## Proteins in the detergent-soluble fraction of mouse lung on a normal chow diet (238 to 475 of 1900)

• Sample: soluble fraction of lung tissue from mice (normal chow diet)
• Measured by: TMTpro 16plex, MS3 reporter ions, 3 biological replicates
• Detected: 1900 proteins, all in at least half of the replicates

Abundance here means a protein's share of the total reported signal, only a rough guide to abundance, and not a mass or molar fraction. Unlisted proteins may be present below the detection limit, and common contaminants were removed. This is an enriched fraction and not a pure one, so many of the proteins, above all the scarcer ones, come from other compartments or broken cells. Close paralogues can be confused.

rank	gene	protein name	share (ppm)
238	Aldh6a1	Methylmalonate-semialdehyde/malonate-semialdehyde dehydrogenase [acylating], mitochondrial	580
239	Ppp2r1a	Serine/threonine-protein phosphatase 2A 65 kDa regulatory subunit A alpha isoform	580
240	Ldha	L-lactate dehydrogenase A chain	570
241	Hnrnpa3	Heterogeneous nuclear ribonucleoprotein A3	570
242	Ptbp1	Polypyrimidine tract-binding protein 1	570
243	Fkbp4	Peptidyl-prolyl cis-trans isomerase FKBP4	570
244	Immt	MICOS complex subunit Mic60	570
245	Akr1b1	Aldo-keto reductase family 1 member B1	560
246	Ltf	Lactotransferrin	560
247	Cdh5	Cadherin-5	560
248	Ckb	Creatine kinase B-type	560
249	Rap1a	Ras-related protein Rap-1A	550
250	Lum	Lumican	550
251	Dld	Dihydrolipoyl dehydrogenase, mitochondrial	550
252	Kif5b	Kinesin-1 heavy chain	540
253	Cyb5a	Cytochrome b5	540
254	Hspa9	Stress-70 protein, mitochondrial	530
255	Fth1	Ferritin heavy chain	520
256	Fhl1	Four and a half LIM domains protein 1	520
257	Samhd1	Deoxynucleoside triphosphate triphosphohydrolase SAMHD1	520
258	Rsu1	Ras suppressor protein 1	520
259	Anxa4	Annexin A4	520
260	Arhgap1	Rho GTPase-activating protein 1	510
261	Acly	ATP-citrate synthase	500
262	Acat1	Acetyl-CoA acetyltransferase, mitochondrial	500
263	S100a11	Protein S100-A11	500
264	Atp2a2	Sarcoplasmic/endoplasmic reticulum calcium ATPase 2	490
265	Sfn	14-3-3 protein sigma	490
266	Dctn2	Dynactin subunit 2	490
267	Prkar2a	cAMP-dependent protein kinase type II-alpha regulatory subunit	490
268	H1-4	Histone H1.4	490
269	Pabpc1	Polyadenylate-binding protein 1	480
270	Kpnb1	Importin subunit beta-1	480
271	Hnrnpa1	Heterogeneous nuclear ribonucleoprotein A1	480
272	Myo1b	Unconventional myosin-Ib	470
273	Cnn2	Calponin-2	470
274	Npm1	Nucleophosmin	470
275	Hadhb	Trifunctional enzyme subunit beta, mitochondrial	470
276	Ctsh	Pro-cathepsin H	470
277	Calu	Calumenin	470
278	Slc4a1	Band 3 anion transport protein	460
279	Mprip	Myosin phosphatase Rho-interacting protein	460
280	Fermt2	Fermitin family homolog 2	460
281	Rplp0	Large ribosomal subunit protein uL10	460
282	Ighm	Immunoglobulin heavy constant mu	460
283	Cnn1	Calponin-1	460
284	Capza2	F-actin-capping protein subunit alpha-2	450
285	Cct3	T-complex protein 1 subunit gamma	450
286	Xdh	Xanthine dehydrogenase/oxidase	450
287	Akr1a1	Aldo-keto reductase family 1 member A1	450
288	Ank1	Ankyrin-1	450
289	Pcbp2	Poly(rC)-binding protein 2	450
290	Niban2	Protein Niban 2	450
291	Enpep	Glutamyl aminopeptidase	440
292	Canx	Calnexin	440
293	Rac1/Rac3	Ras-related C3 botulinum toxin substrate 1	440
294	Rps2	Small ribosomal subunit protein uS5	440
295	Cox4i1	Cytochrome c oxidase subunit 4 isoform 1, mitochondrial	440
296	H1-2	Histone H1.2	440
297	Dctn4	Dynactin subunit 4	430
298	Bcap31	B-cell receptor-associated protein 31	430
299	Serpinb6	Serpin B6	430
300	P03987	Ig gamma-3 chain C region	430
301	Macroh2a1	Core histone macro-H2A.1	430
302	Tpm3-rs7	Tropomyosin 3, related sequence 7	420
303	Nono	Non-POU domain-containing octamer-binding protein	420
304	Hspa4	Heat shock 70 kDa protein 4	420
305	Tubb2a/Tubb2b	Tubulin beta-2A chain	420
306	Uqcrc2	Cytochrome b-c1 complex subunit 2, mitochondrial	420
307	Eci1	Enoyl-CoA delta isomerase 1, mitochondrial	420
308	Wars1	Tryptophan--tRNA ligase, cytoplasmic	420
309	Limch1	LIM and calponin homology domains-containing protein 1	420
310	Tufm	Elongation factor Tu, mitochondrial	410
311	Akap12	A-kinase anchor protein 12	410
312	Ephx1	Epoxide hydrolase 1	410
313	Rpl31	Large ribosomal subunit protein eL31	410
314	Marcks	Myristoylated alanine-rich C-kinase substrate	410
315	Capns1	Calpain small subunit 1	410
316	Zyx	Zyxin	400
317	Bpgm	Bisphosphoglycerate mutase	400
318	Oat	Ornithine aminotransferase, mitochondrial	400
319	Cbr1	Carbonyl reductase [NADPH] 1	400
320	Syncrip	Heterogeneous nuclear ribonucleoprotein Q	400
321	Coro1c	Coronin-1C	400
322	Tpm4	Tropomyosin alpha-4 chain	390
323	Rps19	Small ribosomal subunit protein eS19	390
324	Dpep1	Dipeptidase 1	390
325	Vwa5a	von Willebrand factor A domain-containing protein 5A	380
326	H1-5	Histone H1.5	380
327	Lamc1	Laminin subunit gamma-1	380
328	Decr1	2,4-dienoyl-CoA reductase [(3E)-enoyl-CoA-producing], mitochondrial	380
329	Cand1	Cullin-associated NEDD8-dissociated protein 1	380
330	H2az2/H2az1	Histone H2A.V	380
331	Rtn4	Reticulon-4	380
332	Pebp1	Phosphatidylethanolamine-binding protein 1	370
333	Lgals1	Galectin-1	370
334	Dlst	Dihydrolipoyllysine-residue succinyltransferase component of 2-oxoglutarate dehydrogenase complex, mitochondrial	370
335	Gc	Vitamin D-binding protein	370
336	Hyou1	Hypoxia up-regulated protein 1	370
337	Hnrnpf	Heterogeneous nuclear ribonucleoprotein F	360
338	Cct6a	T-complex protein 1 subunit zeta	360
339	Anxa11	Annexin A11	360
340	Ppib	Peptidyl-prolyl cis-trans isomerase B	360
341	Rab7a	Ras-related protein Rab-7a	360
342	Tspan8	Tetraspanin-8	360
343	Hspe1	10 kDa heat shock protein, mitochondrial	360
344	Rpl5	Large ribosomal subunit protein uL18	360
345	Echs1	Enoyl-CoA hydratase, mitochondrial	350
346	Cs	Citrate synthase, mitochondrial	350
347	Itga1	Integrin alpha-1	350
348	Ctnnb1	Catenin beta-1	350
349	Col6a3	Collagen alpha-3(VI) chain	350
350	Slc25a3	Solute carrier family 25 member 3	350
351	Hspg2	Basement membrane-specific heparan sulfate proteoglycan core protein	350
352	Eno3	Beta-enolase	350
353	Rab1a	Ras-related protein Rab-1A	350
354	Prelp	Prolargin	350
355	Actr2	Actin-related protein 2	350
356	Capn2	Calpain-2 catalytic subunit	350
357	Actr3	Actin-related protein 3	340
358	Coro1a	Coronin-1A	340
359	Rps10	Small ribosomal subunit protein eS10	340
360	Prdx3	Thioredoxin-dependent peroxide reductase, mitochondrial	340
361	Serpina1b	Alpha-1-antitrypsin 1-2	340
362	Sfpq	Splicing factor, proline- and glutamine-rich	340
363	Scp2	Sterol carrier protein 2	340
364	Vat1	Synaptic vesicle membrane protein VAT-1 homolog	340
365	Rplp2	Large ribosomal subunit protein P2	340
366	Anp32a/Anp32c	Acidic leucine-rich nuclear phosphoprotein 32 family member A	340
367	Psma7	Proteasome subunit alpha type-7	340
368	Eif4a1	Eukaryotic initiation factor 4A-I	340
369	Ywhaq	14-3-3 protein theta	340
370	Gstt1	Glutathione S-transferase theta-1	330
371	Hmgb2	High mobility group protein B2	330
372	Rps23	Small ribosomal subunit protein uS12	330
373	Rpn1	Dolichyl-diphosphooligosaccharide--protein glycosyltransferase subunit 1	330
374	Cgn	Cingulin	330
375	Lgals3	Galectin-3	330
376	Spr	Sepiapterin reductase	330
377	Ighg2c	Ig gamma-2A chain C region secreted form	330
378	Epb41	Protein 4.1	320
379	Etfb	Electron transfer flavoprotein subunit beta	320
380	Ahsg	Alpha-2-HS-glycoprotein	320
381	Cfb	Complement factor B	320
382	Orm1/Orm2	Alpha-1-acid glycoprotein 1	320
383	Ckap4	Cytoskeleton-associated protein 4	320
384	Serpinb6b	NK13	320
385	Cd34	Hematopoietic progenitor cell antigen CD34	320
386	Lasp1	LIM and SH3 domain protein 1	320
387	Ngp	Neutrophilic granule protein	320
388	Cycs	Cytochrome c, somatic	320
389	Lmnb2	Lamin-B2	320
390	Ppl	Periplakin	320
391	Itga3	Integrin alpha-3	320
392	Glo1	Lactoylglutathione lyase	320
393	Rps3	Small ribosomal subunit protein uS3	320
394	Pdcd6ip	Programmed cell death 6-interacting protein	320
395	Atox1	Copper transport protein ATOX1	320
396	Ywhah	14-3-3 protein eta	320
397	Ganab	Neutral alpha-glucosidase AB	310
398	Sucla2	Succinate--CoA ligase [ADP-forming] subunit beta, mitochondrial	310
399	Esyt1	Extended synaptotagmin-1	310
400	Pacsin2	Protein kinase C and casein kinase substrate in neurons protein 2	310
401	Tmt1a	Methyltransferase like 7A1	310
402	Itih4	Inter alpha-trypsin inhibitor, heavy chain 4	310
403	Sdha	Succinate dehydrogenase [ubiquinone] flavoprotein subunit, mitochondrial	310
404	Hpgd	15-hydroxyprostaglandin dehydrogenase [NAD(+)]	310
405	Rps4x	Small ribosomal subunit protein eS4	300
406	Ddx39b	Spliceosome RNA helicase Ddx39b	300
407	Pdhb	Pyruvate dehydrogenase E1 component subunit beta, mitochondrial	300
408	Mapre1	Microtubule-associated protein RP/EB family member 1	300
409	Septin11	Septin-11	300
410	Mtco2	Cytochrome c oxidase subunit 2	300
411	Rps25	Small ribosomal subunit protein eS25	290
412	Tmod3	Tropomodulin-3	290
413	Rpsa	Small ribosomal subunit protein uS2	290
414	Psma5	Proteasome subunit alpha type-5	290
415	Idh3a	Isocitrate dehydrogenase [NAD] subunit alpha, mitochondrial	290
416	Hdgf	Hepatoma-derived growth factor	290
417	Ap2a2	AP-2 complex subunit alpha-2	290
418	Alcam	CD166 antigen	290
419	Rpl17	Large ribosomal subunit protein uL22	290
420	Mcam	Cell surface glycoprotein MUC18	290
421	Ckmt2	Creatine kinase S-type, mitochondrial	290
422	Ptms	Parathymosin	290
423	Rbp1	Retinol-binding protein 1	290
424	Hnrnpl	Heterogeneous nuclear ribonucleoprotein L	280
425	Tpm2	Tropomyosin beta chain	280
426	Clic1	Chloride intracellular channel protein 1	280
427	Set	Protein SET	280
428	Gsto1	Glutathione S-transferase omega-1	280
429	Pygb	Glycogen phosphorylase, brain form	280
430	Ak1	Adenylate kinase isoenzyme 1	280
431	Hnrnpab	Heterogeneous nuclear ribonucleoprotein A/B	280
432	Mthfd1	C-1-tetrahydrofolate synthase, cytoplasmic	280
433	Slco2a1	Solute carrier organic anion transporter family member 2A1	280
434	Gsr	Glutathione reductase, mitochondrial	280
435	Pon1	Serum paraoxonase/arylesterase 1	280
436	Rpl6	Large ribosomal subunit protein eL6	280
437	Ddah2	Putative hydrolase DDAH2	280
438	Hsd11b1	11-beta-hydroxysteroid dehydrogenase 1	280
439	Cct4	T-complex protein 1 subunit delta	270
440	Apoc1	Apolipoprotein C-I	270
441	Tcp1	T-complex protein 1 subunit alpha	270
442	Tmem109	Voltage-gated monoatomic cation channel TMEM109	270
443	Ndufa4	Cytochrome c oxidase subunit NDUFA4	270
444	Usp5	Ubiquitin carboxyl-terminal hydrolase 5	270
445	Rps17	Small ribosomal subunit protein eS17	260
446	Gsta4	Glutathione S-transferase A4	260
447	Aldh1a7	Aldehyde dehydrogenase, cytosolic 1	260
448	Apoe	Apolipoprotein E	260
449	Pdia6	Protein disulfide-isomerase A6	260
450	Ube2i	SUMO-conjugating enzyme UBC9	260
451	Tst	Thiosulfate sulfurtransferase	260
452	Suclg2	Succinate--CoA ligase [GDP-forming] subunit beta, mitochondrial	260
453	Rps13	Small ribosomal subunit protein uS15	260
454	Pa2g4	Proliferation-associated protein 2G4	260
455	Ca3	Carbonic anhydrase 3	260
456	Ahcy	Adenosylhomocysteinase	260
457	Ahnak2	AHNAK nucleoprotein 2	260
458	Rpl4	Large ribosomal subunit protein uL4	250
459	Hmga1	High mobility group protein HMG-I/HMG-Y	250
460	Lamb2	Laminin subunit beta-2	250
461	Septin2	Septin-2	250
462	Psma1	Proteasome subunit alpha type-1	250
463	Hnrnpd	Heterogeneous nuclear ribonucleoprotein D0	250
464	Psmc3	26S proteasome regulatory subunit 6A	250
465	Snca	Alpha-synuclein	250
466	Ddx5	Probable ATP-dependent RNA helicase DDX5	250
467	Sub1	Activated RNA polymerase II transcriptional coactivator p15	250
468	Ube2l3	Ubiquitin-conjugating enzyme E2 L3	250
469	Capn1	Calpain-1 catalytic subunit	250
470	Lamp1	Lysosome-associated membrane glycoprotein 1	250
471	Saa2	Serum amyloid A-2 protein	250
472	Slc25a5	ADP/ATP translocase 2	250
473	Plvap	Plasmalemma vesicle-associated protein	250
474	Dlat	Dihydrolipoyllysine-residue acetyltransferase component of pyruvate dehydrogenase complex, mitochondrial	250
475	Ran	GTP-binding nuclear protein Ran	250